Rattus norvegicus Itga2b, Integrin subunit alpha 2b

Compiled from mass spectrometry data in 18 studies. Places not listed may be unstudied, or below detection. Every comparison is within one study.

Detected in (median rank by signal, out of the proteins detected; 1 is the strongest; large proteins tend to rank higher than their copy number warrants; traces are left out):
- blood; #42 of 1400 (1 study)
- left atrium; #1400 of 5600 (1 study)
- lung; #1700 of 7600 (2 studies, 1100 to 2300)
- right ventricle; #1700 of 5300 (1 study)
- right atrium; #1900 of 5700 (1 study)
- liver; #1800 of 3900 (6 studies, 1200 to 2100)
- left ventricle; #2700 of 5400 (1 study)
- primitive heart tube; #3400 of 7100 (1 study)
- heart primordium; #3700 of 7200 (1 study)
- glomerulus; #4100 of 6200 (1 study)
- spinal cord; #4500 of 7100 (1 study)
- heart; #4600 of 6700 (1 study)
- neurointermediate lobe of pituitary; #4800 of 7400 (2 studies, 4600 to 5000)

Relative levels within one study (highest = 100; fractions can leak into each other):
- lung 100

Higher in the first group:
- 3 h after oleic acid vs before treatment, in lung tissue of rats: 2.9-fold (n=3)
- 6 h after oleic acid vs before treatment, in lung tissue of rats: 2.2-fold (n=3)
- cryoapplication spinal cord injury site vs intact (15 h), in spinal cord of adult Sprague-Dawley rats: 6.5-fold (n=2)

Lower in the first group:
- doxorubicin vs saline, in hearts of young Sprague-Dawley rats, males and females pooled: 1.8-fold (n=6)

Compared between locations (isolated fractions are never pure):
- defect callus with scaffold vs contralateral bone, non-diabetic rats, 21 days, in femoral bone tissue of rats: 1.7-fold lower (n=4)
- defect callus with scaffold vs contralateral bone, diabetic rats, 21 days, in femoral bone tissue of rats: 2.6-fold lower (n=4)